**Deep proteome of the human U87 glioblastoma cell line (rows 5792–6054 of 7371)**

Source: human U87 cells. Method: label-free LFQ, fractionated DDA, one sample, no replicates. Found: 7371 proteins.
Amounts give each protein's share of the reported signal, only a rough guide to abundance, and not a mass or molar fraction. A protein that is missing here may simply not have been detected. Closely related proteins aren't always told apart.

Rank	Gene	Name	Amount (ppm)
5792	DDX59	Probable ATP-dependent RNA helicase DDX59	3.9
5793	SNX29	Sorting nexin-29	3.9
5794	NIPA1	Magnesium transporter NIPA1	3.9
5795	MITD1	MIT domain-containing protein 1	3.9
5796	RALY	RNA-binding protein Raly	3.9
5797	YIPF2	Protein YIPF2	3.9
5798	SLC25A40	Mitochondrial glutathione transporter SLC25A40	3.9
5799	CHPF2	Chondroitin sulfate glucuronyltransferase	3.9
5800	AP3S2	AP-3 complex subunit sigma-2	3.9
5801	WDSUB1	WD repeat, SAM and U-box domain-containing protein 1	3.9
5802	TXNDC15	Thioredoxin domain-containing protein 15	3.9
5803	AFF1	AF4/FMR2 family member 1	3.9
5804	POP5	Ribonuclease P/MRP protein subunit POP5	3.9
5805	SLFN11	Schlafen family member 11	3.9
5806	RPL39/RPL39P5	Large ribosomal subunit protein eL39	3.9
5807	CCDC32	Coiled-coil domain-containing protein 32	3.9
5808	KLF16	Krueppel-like factor 16	3.9
5809	KAT5	Histone acetyltransferase KAT5	3.9
5810	CDCA2	Cell division cycle-associated protein 2	3.9
5811	TRPC4AP	Short transient receptor potential channel 4-associated protein	3.9
5812	DAAM1	Disheveled-associated activator of morphogenesis 1	3.9
5813	TICRR	Treslin	3.9
5814	EPB41	Protein 4.1	3.9
5815	ZNF592	Zinc finger protein 592	3.9
5816	BACH1	Transcription regulator protein BACH1	3.8
5817	RPIA	Ribose-5-phosphate isomerase	3.8
5818	GFM2	Ribosome-releasing factor 2, mitochondrial	3.8
5819	USP28	Ubiquitin carboxyl-terminal hydrolase 28	3.8
5820	MLLT11	Protein AF1q	3.8
5821	NFIB	Nuclear factor 1 B-type	3.8
5822	FAM167A	Protein FAM167A	3.8
5823	ASDURF	ASNSD1 upstream open reading frame protein	3.8
5824	MAGED4	Melanoma-associated antigen D4	3.8
5825	FLCN	Folliculin	3.8
5826	KDM5C	Lysine-specific demethylase 5C	3.8
5827	CYFIP2	Cytoplasmic FMR1-interacting protein 2	3.8
5828	UBE2G2	Ubiquitin-conjugating enzyme E2 G2	3.8
5829	PHYH	Phytanoyl-CoA dioxygenase, peroxisomal	3.8
5830	POLB	DNA polymerase beta	3.8
5831	VHL	von Hippel-Lindau disease tumor suppressor	3.8
5832	CEP76	Centrosomal protein of 76 kDa	3.8
5833	RNF13	E3 ubiquitin-protein ligase RNF13	3.8
5834	TMEM181	Transmembrane protein 181	3.8
5835	PMF1	Polyamine-modulated factor 1	3.8
5836	IQSEC2	IQ motif and SEC7 domain-containing protein 2	3.8
5837	KYAT3	Kynurenine--oxoglutarate transaminase 3	3.7
5838	DCAF6	DDB1- and CUL4-associated factor 6	3.7
5839	KLHL7	Kelch-like protein 7	3.7
5840	POLD4	DNA polymerase delta subunit 4	3.7
5841	PEX3	Peroxisomal biogenesis factor 3	3.7
5842	CENPT	Centromere protein T	3.7
5843	RAB11A	Ras-related protein Rab-11A	3.7
5844	CLOCK	Circadian locomoter output cycles protein kaput	3.7
5845	LRRC14	Leucine-rich repeat-containing protein 14	3.7
5846	NEK1	Serine/threonine-protein kinase Nek1	3.7
5847	NSMCE2	E3 SUMO-protein ligase NSE2	3.7
5848	HAUS7	HAUS augmin-like complex subunit 7	3.7
5849	RBMX2	RNA-binding motif protein, X-linked 2	3.7
5850	IFIH1	Interferon-induced helicase C domain-containing protein 1	3.7
5851	ASH1L	Histone-lysine N-methyltransferase ASH1L	3.7
5852	CCNT2	Cyclin-T2	3.7
5853	STK25	Serine/threonine-protein kinase 25	3.7
5854	AIRIM	AFG2-interacting ribosome maturation factor	3.7
5855	SIKE1	Suppressor of IKBKE 1	3.7
5856	MRTFB	Myocardin-related transcription factor B	3.7
5857	INTS2	Integrator complex subunit 2	3.7
5858	TMEM164	Transmembrane protein 164	3.7
5859	HEL-S-31	non-specific serine/threonine protein kinase	3.7
5860	DHDDS	Dehydrodolichyl diphosphate synthase complex subunit DHDDS	3.7
5861	CLTCL1	Clathrin heavy chain 2	3.7
5862	FAM241A	Uncharacterized protein FAM241A	3.7
5863	PRKAB2	5'-AMP-activated protein kinase subunit beta-2	3.7
5864	TMEM208	Transmembrane protein 208	3.7
5865	MT-ND2	NADH-ubiquinone oxidoreductase chain 2	3.7
5866	ELP6	Elongator complex protein 6	3.7
5867	AP3M2	AP-3 complex subunit mu-2	3.7
5868	C6orf47	Uncharacterized protein C6orf47	3.7
5869	B4DN17	Methenyltetrahydrofolate synthase domain-containing protein	3.7
5870	CRYM	Ketimine reductase mu-crystallin	3.6
5871	ARMCX1	Armadillo repeat-containing X-linked protein 1	3.6
5872	LRP6	Low-density lipoprotein receptor-related protein 6	3.6
5873	TADA3	Transcriptional adapter 3	3.6
5874	CASP9	Caspase-9	3.6
5875	SPPL2A	Signal peptide peptidase-like 2A	3.6
5876	ORMDL1	ORM1-like protein 1	3.6
5877	SCAP	Sterol regulatory element-binding protein cleavage-activating protein	3.6
5878	SDC1	Syndecan-1	3.6
5879	HEG1	Protein HEG homolog 1	3.6
5880	HDHD3	Haloacid dehalogenase-like hydrolase domain-containing protein 3	3.6
5881	H7C417	CRAL-TRIO domain-containing protein	3.6
5882	ZCCHC4	rRNA N(6)-adenosine-methyltransferase ZCCHC4	3.6
5883	ITFG2	KICSTOR complex protein ITFG2	3.6
5884	TMEM131	Transmembrane protein 131	3.6
5885	HIRA	Protein HIRA	3.6
5886	C1orf52	UPF0690 protein C1orf52	3.6
5887	RASA2	Ras GTPase-activating protein 2	3.6
5888	HTRA1	Serine protease HTRA1	3.6
5889	FBXL20	F-box/LRR-repeat protein 20	3.6
5890	KLHL42	Kelch-like protein 42	3.6
5891	MARF1	Meiosis regulator and mRNA stability factor 1	3.6
5892	BAG1	BAG family molecular chaperone regulator 1	3.6
5893	SDHAF2	Succinate dehydrogenase assembly factor 2, mitochondrial	3.6
5894	PPP2R1B	Serine/threonine-protein phosphatase 2A 65 kDa regulatory subunit A beta isoform	3.6
5895	WDR19	WD repeat-containing protein 19	3.6
5896	MARCHF6	E3 ubiquitin-protein ligase MARCHF6	3.6
5897	SAMD4A	Protein Smaug homolog 1	3.6
5898	VEPH1	Ventricular zone-expressed PH domain-containing protein homolog 1	3.6
5899	TSPAN6	Tetraspanin-6	3.6
5900	POU2F2	POU domain, class 2, transcription factor 2	3.6
5901	GULP1	PTB domain-containing engulfment adapter protein 1	3.6
5902	RRN3	RNA polymerase I-specific transcription initiation factor RRN3	3.6
5903	IFT20	Intraflagellar transport protein 20 homolog	3.6
5904	CIR1	Corepressor interacting with RBPJ 1	3.6
5905	GLMP	Glycosylated lysosomal membrane protein	3.5
5906	DGAT1	Diacylglycerol O-acyltransferase 1	3.5
5907	ANKRD16	Ankyrin repeat domain-containing protein 16	3.5
5908	OSBP2	Oxysterol-binding protein 2	3.5
5909	GSTM4	Glutathione S-transferase Mu 4	3.5
5910	TRAF3IP1	TRAF3-interacting protein 1	3.5
5911	IFT57	Intraflagellar transport protein 57 homolog	3.5
5912	CHSY1	Chondroitin sulfate synthase 1	3.5
5913	TPRN	Taperin	3.5
5914	MED22	Mediator of RNA polymerase II transcription subunit 22	3.5
5915	RC3H1	Roquin-1	3.5
5916	CAAP1	Caspase activity and apoptosis inhibitor 1	3.5
5917	MAGI3	Membrane-associated guanylate kinase, WW and PDZ domain-containing protein 3	3.5
5918	ZFYVE9	Zinc finger FYVE domain-containing protein 9	3.5
5919	CEP135	Centrosomal protein of 135 kDa	3.5
5920	POT1	Protection of telomeres protein 1	3.5
5921	MBNL2	Muscleblind-like protein 2	3.5
5922	SNX14	Sorting nexin-14	3.5
5923	ENOX2	Ecto-NOX disulfide-thiol exchanger 2	3.5
5924	SHB	SH2 domain-containing adapter protein B	3.5
5925	PTCD2	Pentatricopeptide repeat-containing protein 2, mitochondrial	3.5
5926	LMBR1	Limb region 1 protein homolog	3.5
5927	RSPRY1	RING finger and SPRY domain-containing protein 1	3.5
5928	XXYLT1	Xyloside xylosyltransferase 1	3.5
5929	SYNJ1	Synaptojanin-1	3.5
5930	TFE3	Transcription factor E3	3.5
5931	SLC41A3	Solute carrier family 41 member 3	3.5
5932	NOVA1	RNA-binding protein Nova-1	3.5
5933	NEIL2	Endonuclease 8-like 2	3.5
5934	FITM2	Acyl-coenzyme A diphosphatase FITM2	3.5
5935	ACOX1	Peroxisomal acyl-coenzyme A oxidase 1	3.5
5936	DNTTIP1	Deoxynucleotidyltransferase terminal-interacting protein 1	3.5
5937	TMEM168	Transmembrane protein 168	3.4
5938	ALG6	Dolichyl pyrophosphate Man9GlcNAc2 alpha-1,3-glucosyltransferase	3.4
5939	H7C0S8	Argininosuccinate lyase	3.4
5940	DVL2	Segment polarity protein dishevelled homolog DVL-2	3.4
5941	NFYB	Nuclear transcription factor Y subunit beta	3.4
5942	TOR2A	Torsin-2A	3.4
5943	CCNL2	Cyclin-L2	3.4
5944	ERMP1	Endoplasmic reticulum metallopeptidase 1	3.4
5945	PDE2A	cGMP-dependent 3',5'-cyclic phosphodiesterase	3.4
5946	DPF3	Zinc finger protein DPF3	3.4
5947	LHPP	Phospholysine phosphohistidine inorganic pyrophosphate phosphatase	3.4
5948	FARP2	FERM, ARHGEF and pleckstrin domain-containing protein 2	3.4
5949	MAN1A2	Mannosyl-oligosaccharide 1,2-alpha-mannosidase IB	3.4
5950	NDFIP1	NEDD4 family-interacting protein 1	3.4
5951	PPP3R1	Calcineurin subunit B type 1	3.4
5952	MARS2	Methionine--tRNA ligase, mitochondrial	3.4
5953	TXNDC11	Thioredoxin domain-containing protein 11	3.4
5954	SURF2	Surfeit locus protein 2	3.4
5955	MAP3K6	Mitogen-activated protein kinase kinase kinase 6	3.4
5956	COA1	Cytochrome c oxidase assembly factor 1 homolog	3.4
5957	MCTP2	Multiple C2 and transmembrane domain-containing protein 2	3.4
5958	CDKN2AIPNL	CDKN2AIP N-terminal-like protein	3.4
5959	ARL4C	ADP-ribosylation factor-like protein 4C	3.4
5960	CAMKK2	Calcium/calmodulin-dependent protein kinase kinase 2	3.4
5961	SCAND1	SCAN domain-containing protein 1	3.4
5962	FASTKD1	FAST kinase domain-containing protein 1, mitochondrial	3.4
5963	BCL2L2	Bcl-2-like protein 2	3.4
5964	CENPK	Centromere protein K	3.4
5965	Q8IUI2	MAZ protein	3.4
5966	FEM1B	Protein fem-1 homolog B	3.4
5967	CFAP410	Cilia- and flagella-associated protein 410	3.4
5968	NRF1	Nuclear respiratory factor 1	3.4
5969	CUL7	Cullin-7	3.4
5970	ELOVL1	Very long chain fatty acid elongase 1	3.4
5971	ZFAND5	AN1-type zinc finger protein 5	3.4
5972	GDPD1	Lysophospholipase D GDPD1	3.4
5973	CNIH1	Protein cornichon homolog 1	3.4
5974	TTC33	Tetratricopeptide repeat protein 33	3.4
5975	AKTIP	AKT-interacting protein	3.3
5976	KCT2	Keratinocyte-associated transmembrane protein 2	3.3
5977	TONSL	Tonsoku-like protein	3.3
5978	AVEN	Cell death regulator Aven	3.3
5979	METTL8	tRNA N(3)-cytidine methyltransferase METTL8, mitochondrial	3.3
5980	SYDE1	Rho GTPase-activating protein SYDE1	3.3
5981	CRTC2	CREB-regulated transcription coactivator 2	3.3
5982	CALCOCO1	Calcium-binding and coiled-coil domain-containing protein 1	3.3
5983	ULK1	Serine/threonine-protein kinase ULK1	3.3
5984	MRGPRF	Mas-related G-protein coupled receptor member F	3.3
5985	RUSC2	AP-4 complex accessory subunit RUSC2	3.3
5986	TTF1	Transcription termination factor 1	3.3
5987	KRT77	Keratin, type II cytoskeletal 1b	3.3
5988	DTWD2	tRNA-uridine aminocarboxypropyltransferase 2	3.3
5989	WDR20	WD repeat-containing protein 20	3.3
5990	GARRE1	Granule associated Rac and RHOG effector protein 1	3.3
5991	PAFAH2	Platelet-activating factor acetylhydrolase 2, cytoplasmic	3.3
5992	PLPP6	Polyisoprenoid diphosphate/phosphate phosphohydrolase PLPP6	3.3
5993	PARP14	Protein mono-ADP-ribosyltransferase PARP14	3.3
5994	PCOLCE	Procollagen C-endopeptidase enhancer 1	3.3
5995	NMRK1	Nicotinamide riboside kinase 1	3.3
5996	PLCB1	1-phosphatidylinositol 4,5-bisphosphate phosphodiesterase beta-1	3.3
5997	AMOTL2	Angiomotin-like protein 2	3.3
5998	IFT46	Intraflagellar transport protein 46 homolog	3.3
5999	KIF18B	Kinesin-like protein KIF18B	3.3
6000	SEMA3C	Semaphorin-3C	3.3
6001	CCDC71L	Coiled-coil domain-containing protein 71L	3.3
6002	PKIB	cAMP-dependent protein kinase inhibitor beta	3.3
6003	CPEB4	Cytoplasmic polyadenylation element-binding protein 4	3.3
6004	EDEM2	ER degradation-enhancing alpha-mannosidase-like protein 2	3.3
6005	HELZ	Probable helicase with zinc finger domain	3.3
6006	SENP1	Sentrin-specific protease 1	3.3
6007	CLEC16A	Protein CLEC16A	3.3
6008	INPP4A	Inositol polyphosphate-4-phosphatase type I A	3.2
6009	ZNHIT6	Box C/D snoRNA protein 1	3.2
6010	RMND5A	E3 ubiquitin-protein transferase RMND5A	3.2
6011	MFSD12	Major facilitator superfamily domain-containing protein 12	3.2
6012	GYG2	Glycogenin-2	3.2
6013	ZNF24	Zinc finger protein 24	3.2
6014	MGAT4B	Alpha-1,3-mannosyl-glycoprotein 4-beta-N-acetylglucosaminyltransferase B	3.2
6015	COL1A1	Collagen alpha-1(I) chain	3.2
6016	SLC7A2	Cationic amino acid transporter 2	3.2
6017	UNC119	Protein unc-119 homolog A	3.2
6018	ALG12	Dol-P-Man:Man(7)GlcNAc(2)-PP-Dol alpha-1,6-mannosyltransferase	3.2
6019	DENND5A	DENN domain-containing protein 5A	3.2
6020	MCAM	Cell surface glycoprotein MUC18	3.2
6021	PNISR	Arginine/serine-rich protein PNISR	3.2
6022	HSPBAP1	HSPB1-associated protein 1	3.2
6023	PDZRN3	E3 ubiquitin-protein ligase PDZRN3	3.2
6024	TOP3B	DNA topoisomerase 3-beta-1	3.2
6025	PACS2	Phosphofurin acidic cluster sorting protein 2	3.2
6026	PRMT9	Protein arginine N-methyltransferase 9	3.2
6027	SNX11	Sorting nexin-11	3.2
6028	LCMT2	tRNA wybutosine-synthesizing protein 4	3.2
6029	ZDHHC6	Palmitoyltransferase ZDHHC6	3.2
6030	TPPP3	Tubulin polymerization-promoting protein family member 3	3.2
6031	NOTCH1	Neurogenic locus notch homolog protein 1	3.2
6032	KANK1	KN motif and ankyrin repeat domain-containing protein 1	3.2
6033	GPSM1	G-protein-signaling modulator 1	3.2
6034	CYP1B1	Cytochrome P450 1B1	3.2
6035	INTS10	Integrator complex subunit 10	3.2
6036	SPAG1		3.2
6037	KDM6A	Lysine-specific demethylase 6A	3.2
6038	YY2	Transcription factor YY2	3.2
6039	SRD5A3	Polyprenal reductase	3.2
6040	CUEDC2	CUE domain-containing protein 2	3.2
6041	RAD51	DNA repair protein RAD51 homolog 1	3.2
6042	ARHGAP31	Rho GTPase-activating protein 31	3.1
6043	MACO1	Macoilin	3.1
6044	MOB3A	MOB kinase activator 3A	3.1
6045	SMG7	Nonsense-mediated mRNA decay factor SMG7	3.1
6046	LMBRD1	Lysosomal cobalamin transport escort protein LMBD1	3.1
6047	RAB4A	Ras-related protein Rab-4A	3.1
6048	NFRKB	Nuclear factor related to kappa-B-binding protein	3.1
6049	hCG_1994888	Guanine nucleotide-binding protein subunit gamma	3.1
6050	NOL12	Nucleolar protein 12	3.1
6051	SELENOS	Selenoprotein S	3.1
6052	NFYA	Nuclear transcription factor Y subunit alpha	3.1
6053	CES2	Cocaine esterase	3.1
6054	MMAA	Methylmalonic aciduria type A protein, mitochondrial	3.1